Ubiquilin 1 (UBQLN1), Macaca mulatta [G7NGE8]

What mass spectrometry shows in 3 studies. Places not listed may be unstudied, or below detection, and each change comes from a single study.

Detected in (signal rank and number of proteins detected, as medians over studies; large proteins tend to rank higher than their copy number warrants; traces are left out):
  ovary | rank 910 of 4400 (1 study)
  hypothalamus | rank 1200 of 6100 (1 study)
  hippocampus | rank 1300 of 5800 (1 study)
  stomach | rank 1500 of 6600 (1 study)
  pituitary gland | rank 1600 of 7200 (1 study)
  cecum | rank 1500 of 6500 (1 study)
  adrenal gland | rank 1600 of 7100 (1 study)
  supramarginal gyrus | rank 1500 of 6200 (1 study)
  aortic arch | rank 1400 of 4800 (1 study)
  superior temporal gyrus | rank 1600 of 6000 (1 study)
  primary visual cortex | rank 740 of 1200 (1 study)
  facial skin | rank 1200 of 3400 (1 study)
  thymus | rank 1800 of 6800 (1 study)
  skin of back | rank 1600 of 5300 (1 study)
  pancreas | rank 1600 of 5300 (1 study)
  dorsolateral prefrontal cortex | rank 740 of 1100 (1 study)
  duodenum | rank 1800 of 5900 (1 study)
  carotid artery | rank 1800 of 4500 (1 study)
  frontal pole | rank 2100 of 6000 (1 study)
  kidney | rank 2100 of 5900 (1 study)
  femoral vein | rank 1600 of 3300 (1 study)
  lung | rank 2200 of 6200 (1 study)
  liver | rank 2000 of 4900 (1 study)
  spleen | rank 2600 of 6400 (1 study)
  ileocecum | rank 2400 of 5300 (1 study)
  fallopian tube | rank 2800 of 6400 (1 study)
  uterus | rank 2600 of 4800 (1 study)
  thyroid gland | rank 2800 of 5000 (1 study)

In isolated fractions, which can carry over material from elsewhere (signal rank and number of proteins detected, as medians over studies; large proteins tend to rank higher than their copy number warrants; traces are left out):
  prefrontal cortex, heat-stable fraction | rank 290 of 1200 (1 study)